== Plasmodium falciparum PF3D7_1014100 (Merozoite surface protein MSA180) ==

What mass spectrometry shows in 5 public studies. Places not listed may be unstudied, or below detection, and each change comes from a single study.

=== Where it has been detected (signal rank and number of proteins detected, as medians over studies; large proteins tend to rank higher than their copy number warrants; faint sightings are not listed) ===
  cultured cells; no. 1300 of 3800 (2 studies, 1300 to 1400)
  cultured cells (Plasmodium falciparum with Homo sapiens); no. 1100 of 2500 (1 study)
  gametocytes; no. 1800 of 4300 (1 study)
  asexual blood stage (Plasmodium falciparum with Homo sapiens); no. 3400 of 5900 (1 study)

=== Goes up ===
  GID2 knockout vs wild type, in Plasmodium falciparum parasites in cultured human red blood cells, whole cell lysate: 1.8-fold (n=5)

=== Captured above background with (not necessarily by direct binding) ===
  PhIL1-BirA-GFP with biotin vs wild-type 3D7 with biotin, in streptavidin pull-downs from Plasmodium falciparum PfPhIL1-BirA-GFP blood-stage parasites vs streptavidin pull-downs from Plasmodium falciparum 3D7 blood-stage parasites: 2-fold (n=2)